**Oryza sativa Os02g0448400, Os02g0448400 protein**

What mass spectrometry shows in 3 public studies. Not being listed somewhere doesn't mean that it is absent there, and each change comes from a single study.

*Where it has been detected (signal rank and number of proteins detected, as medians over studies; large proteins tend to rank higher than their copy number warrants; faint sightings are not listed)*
- shoot; #890 of 4300 (1 study)
- shoot (Oryza sativa with Rhizoctonia solani); #950 of 4300 (1 study)
- leaf; #2800 of 7700 (2 studies, 2200 to 3400)

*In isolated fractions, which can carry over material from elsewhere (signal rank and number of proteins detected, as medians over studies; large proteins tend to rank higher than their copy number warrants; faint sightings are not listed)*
- shoot, extracellular vesicles; #600 of 3900 (1 study)
- shoot, extracellular vesicles (Oryza sativa with Rhizoctonia solani); #700 of 3300 (1 study)